Sus scrofa SDC1 (Syndecan)

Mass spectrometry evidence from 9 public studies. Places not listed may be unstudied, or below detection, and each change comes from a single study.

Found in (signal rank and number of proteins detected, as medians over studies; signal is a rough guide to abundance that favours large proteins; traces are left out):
ileum; #390 of 3300 (1 study)
jejunum; #600 of 3500 (1 study)
stomach pylorus; #780 of 3000 (1 study)
duodenum; #860 of 3500 (1 study)
liver; #1200 of 5600 (1 study)
cecum; #970 of 3500 (1 study)
proximal colon; #1000 of 3500 (1 study)
pancreatic ductal organoids; #1600 of 8300 (1 study)
lung; #1600 of 4600 (1 study)
anterior pituitary cells; #2500 of 6400 (1 study)
kidney; #2200 of 3300 (1 study)
lung; #3100 of 6100 (1 study)
pituitary gland; #4100 of 6400 (1 study)
pancreas; #4400 of 6900 (1 study)